## Cer 18:0;O2/17:0

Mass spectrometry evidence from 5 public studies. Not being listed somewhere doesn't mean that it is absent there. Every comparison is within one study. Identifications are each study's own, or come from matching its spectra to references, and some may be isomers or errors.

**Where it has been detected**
- liver (Mus musculus) [2 studies]
- blood plasma (Homo sapiens) [1 study]
- bone (Homo sapiens) [1 study]
- bone marrow (Mus musculus) [1 study]
- liver tumor (Mus musculus) [1 study]